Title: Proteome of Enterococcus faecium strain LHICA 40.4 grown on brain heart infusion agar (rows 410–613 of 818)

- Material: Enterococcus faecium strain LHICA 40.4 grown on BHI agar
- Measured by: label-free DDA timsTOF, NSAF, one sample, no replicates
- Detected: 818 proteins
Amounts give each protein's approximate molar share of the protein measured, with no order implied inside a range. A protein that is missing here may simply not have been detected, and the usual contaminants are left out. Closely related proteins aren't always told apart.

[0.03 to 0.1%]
id	name
WP_002286616.1	metal-dependent
WP_002286829.1	arginine repres
WP_002286836.1	LysM domain-con
WP_002287072.1	Cof-type HAD-II
WP_002287081.1	pyroglutamyl-pe
WP_002287369.1	peptide deformy
WP_002287787.1	glucosamine-6-p
WP_002287957.1	septation ring
WP_002287992.1	GMP reductase [
WP_002288030.1	metallophosphoe
WP_002288042.1	amino acid ABC
WP_002288096.1	M42 family meta
WP_002288360.1	chromosomal rep
WP_002288364.1	DNA topoisomera
WP_002288461.1	rhodanese-like
WP_002288501.1	YlxR family pro
WP_002288521.1	riboflavin bios
WP_002288655.1	30S ribosomal p
WP_002288659.1	30S ribosomal p
WP_002288661.1	50S ribosomal p
WP_002288884.1	orotate phospho
WP_002289148.1	phosphoglycerat
WP_002289402.1	ATP-dependent C
WP_002289568.1	HPr(Ser) kinase
WP_002290555.1	galactose-6-pho
WP_002291109.1	cytidine deamin
WP_002291570.1	hypothetical pr
WP_002293716.1	ribosome matura
WP_002293906.1	ABC transporter
WP_002293942.1	response regula
WP_002294001.1	TatD family hyd
WP_002294071.1	bifunctional fo
WP_002294207.1	alanine racemas
WP_002294265.1	30S ribosomal p
WP_002294365.1	PTS cellobiose
WP_002294577.1	cyclic di-AMP b
WP_002295352.1	DUF177 domain-c
WP_002295404.1	response regula
WP_002295807.1	hypothetical pr
WP_002295813.1	adenine phospho
WP_002295908.1	DUF1846 domain-
WP_002296443.1	N-acetyltransfe
WP_002296503.1	Holliday juncti
WP_002296572.1	transcriptional
WP_002297374.1	GNAT family N-a
WP_002297703.1	hypothetical pr
WP_002297963.1	flavodoxin
WP_002298189.1	methionyl-tRNA
WP_002298449.1	PepSY domain-co
WP_002298674.1	glycosyltransferase family 8
WP_002298744.1	hydrolase
WP_002299780.1	DUF1129 domain-
WP_002300631.1	ribonuclease J
WP_002302020.1	alpha-glucosida
WP_002302096.1	hypothetical pr
WP_002303793.1	lipopolysacchar
WP_002306177.1	V-type ATPase s
WP_002309120.1	hypothetical pr
WP_002309852.1	class I SAM-dep
WP_002310362.1	MarR family tra
WP_002314847.1	signal peptide
WP_002318545.1	histidine phosphatase family
WP_002318841.1	cysteine--tRNA ligase
WP_002318842.1	23S rRNA (guano
WP_002318846.1	competence/damage-inducible p
WP_002318918.1	cysteine desulf
WP_002319139.1	tRNA (adenine(2
WP_002319182.1	peptidylprolyl isomerase
WP_002319326.1	ATP-binding cas
WP_002319453.1	Cof-type HAD-IIB family hydro
WP_002319479.1	translation initiation factor
WP_002323115.1	NAD-dependent D
WP_002323581.1	hypothetical pr
WP_002325138.1	galactose mutarotase
WP_002326044.1	cell division protein SepF
WP_002326220.1	hypothetical pr
WP_002327714.1	
WP_002339555.1	polysaccharide deacetylase fa
WP_002348697.1	class I SAM-dep
WP_002375871.1	copper homeostasis protein Cu
WP_002390797.1	DUF4868 domain-
WP_010723543.1	FMN-binding protein
WP_038809111.1	energy-coupling factor ABC tr
WP_038809112.1	50S ribosomal protein L17
WP_038809280.1	siderophore ABC transporter s
WP_038809330.1	D-alanyl-D-alanine carboxypep
WP_038809376.1	extracellular solute-binding
WP_038809440.1	NADP-dependent malic enzyme [
WP_038809463.1	3-phosphoshikimate 1-carboxyv
WP_038809495.1	
WP_038809499.1	ribonuclease J
WP_038809500.1	HAD family phosphatase
WP_038809525.1	protein jag
WP_038809527.1	phosphate ABC transporter ATP
WP_038809528.1	preprotein translocase subuni
WP_038809547.1	acetyl-CoA carboxylase carbox
WP_038809586.1	PTS cellobiose transporter su
WP_038809609.1	NADP-specific glutamate dehyd
WP_038809625.1	cation-translocating P-type A
WP_038809647.1	RNA-binding transcriptional a
WP_038809669.1	insulinase family protein
WP_038809689.1	phosphoenolpyruvate carboxyki
WP_038809930.1	LCP family protein
WP_038810008.1	adenylosuccinate synthase
WP_038810173.1	ROK family protein
WP_096948712.1	peptide chain r
WP_104771188.1	hypothetical protein

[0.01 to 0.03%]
gene or accession	protein
WP_000101106.1	AAA family ATPa
WP_002285994.1	YlbF family reg
WP_002286640.1	penicillin-bind
WP_002286655.1	TlyA family RNA
WP_002287039.1	ABC transporter
WP_002287048.1	NAD(P)H-quinone
WP_002287126.1	beta-aspartyl-p
WP_002287172.1	hypothetical pr
WP_002287245.1	type 1 glutamin
WP_002287365.1	DNA-directed RN
WP_002287623.1	acetyl-CoA carb
WP_002287635.1	bis(5-nucleosyl
WP_002287962.1	thioesterase
WP_002288041.1	transporter sub
WP_002288107.1	O-methyltransfe
WP_002288119.1	peptide-methion
WP_002288141.1	DNA-directed RN
WP_002288372.1	50S ribosomal p
WP_002288687.1	50S ribosomal p
WP_002289115.1	YajQ family cyc
WP_002289284.1	peptide deformy
WP_002289486.1	phosphate ABC t
WP_002289498.1	RNA polymerase
WP_002289507.1	sn-glycerol-3-p
WP_002289676.1	peptide chain r
WP_002289717.1	L-lactate dehyd
WP_002289751.1	uridine kinase
WP_002290399.1	polysaccharide
WP_002290440.1	30S ribosomal p
WP_002292680.1	AAA family ATPa
WP_002292763.1	phosphate ABC t
WP_002293327.1	nucleoside-diph
WP_002293460.1	phosphopantothe
WP_002294142.1	30S ribosome-bi
WP_002294405.1	(d)CMP kinase [
WP_002294444.1	excinuclease AB
WP_002294588.1	50S ribosomal p
WP_002294695.1	NUDIX hydrolase
WP_002294932.1	LCP family prot
WP_002295078.1	ABC transporter
WP_002295809.1	ribonuclease Z
WP_002295862.1	bifunctional py
WP_002295918.1	dihydroorotate
WP_002297835.1	universal stres
WP_002298174.1	Hsp33 family mo
WP_002298185.1	rod shape-deter
WP_002298278.1	methylated-DNA-
WP_002299679.1	UDP-N-acetylglu
WP_002301946.1	SGNH/GDSL hydro
WP_002303434.1	
WP_002317068.1	YjjG family non
WP_002317241.1	permease-like c
WP_002318529.1	NlpC/P60 family protein
WP_002318675.1	AAA family ATPase
WP_002318817.1	tRNA-dihydrouri
WP_002318856.1	ribosome small subunit-depend
WP_002319030.1	ribonuclease PH
WP_002319133.1	DNA polymerase
WP_002319140.1	Nif3-like dinuclear metal cen
WP_002319441.1	bifunctional glutamate--cyste
WP_002319550.1	PTS transporter subunit IIBC
WP_002319551.1	endonuclease/ex
WP_002319573.1	L-serine ammonia-lyase, iron-
WP_002319598.1	UDP-N-acetylmuramoyl-L-alanyl
WP_002321450.1	deoxynucleoside
WP_002327417.1	tRNA 2-thiourid
WP_002327451.1	4-hydroxy-tetrahydrodipicolin
WP_002327754.1	DUF1934 domain-
WP_002327856.1	2,3-bisphosphoglycerate-depen
WP_002327859.1	rhodanese-relat
WP_002330471.1	dihydroneopteri
WP_002334580.1	excinuclease AB
WP_002341276.1	3-oxoacyl-[acyl
WP_002352485.1	LysR family tra
WP_002376108.1	hypothetical protein
WP_010728841.1	oxidoreductase
WP_025477742.1	pyridoxal phosphate-dependent
WP_038809117.1	glutathione-disulfide reducta
WP_038809151.1	PhoH family protein
WP_038809341.1	DegV family protein
WP_038809361.1	zinc metallopep
WP_038809410.1	fructose-specific PTS transpo
WP_038809436.1	nucleoside 2-deoxyribosyltran
WP_038809466.1	alpha-galactosidase
WP_038809513.1	ribosome biogenesis GTPase De
WP_038809520.1	cell division site-positionin
WP_038809554.1	penicillin-binding protein 2
WP_038809671.1	copper/silver-translocating P
WP_038809675.1	tryptophan--tRNA ligase
WP_038809720.1	ABC transporter permease subu
WP_038809742.1	NAD(P)H-dependent glycerol-3-
WP_038809869.1	asparaginase
WP_038809934.1	flavin reductase family prote
WP_038810252.1	nucleoid-associated protein [
WP_080129777.1	hydroxymethylglutaryl-CoA red
WP_195741812.1	cation-translocating P-type A
WP_258410483.1	PadR family transcriptional r